# floA Flotillin-like protein FloA in Bacteroides thetaiotaomicron

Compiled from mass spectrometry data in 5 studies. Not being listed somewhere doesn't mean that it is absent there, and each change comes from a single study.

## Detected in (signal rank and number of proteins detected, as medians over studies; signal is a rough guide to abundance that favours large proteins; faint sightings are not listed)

• cultured cells	rank 450 of 1900 (4 studies, 240 to 620)
• cultured cells (Bacteroides thetaiotaomicron with Agathobacter rectalis)	rank 730 of 2000 (1 study)

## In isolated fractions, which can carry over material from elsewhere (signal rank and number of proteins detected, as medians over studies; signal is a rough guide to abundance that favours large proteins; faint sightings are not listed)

• cultured cells, membranes	rank 180 of 3200 (1 study)

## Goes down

• whole cells of Bacteroides thetaiotaomicron VPI-5482; BT1221 (G6PDH) deletion vs wild type: 1.7× (n=6)